## Metabolites released by the cyanobacterium Phormidium molle SAG 26.99 into its medium

Researchers collected medium from a culture of Phormidium molle, a filamentous cyanobacterium, concentrated it by solid-phase extraction and ran it on reverse-phase LC-MS/MS. The work screened cyanobacterial extracts for compounds binding chymotrypsin. Only compounds with a spectral library match are named.

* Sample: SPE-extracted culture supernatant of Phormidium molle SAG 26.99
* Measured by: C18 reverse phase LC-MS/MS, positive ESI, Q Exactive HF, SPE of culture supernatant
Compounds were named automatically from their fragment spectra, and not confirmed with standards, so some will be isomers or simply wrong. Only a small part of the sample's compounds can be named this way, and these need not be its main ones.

6-Propionylpteridine-2,4(1H,3H)-dione; Dihydroactinidiolide; Loliolide; Lumichrome; N,N'-Diacetylputrescine; N6-Threonylcarbamoyladenosine; N8-Acetylspermidine.

Two acetylated polyamines, N,N'-diacetylputrescine and N8-acetylspermidine, appear alongside a pteridine and the modified tRNA nucleoside N6-threonylcarbamoyladenosine. Loliolide and dihydroactinidiolide are carotenoid breakdown products.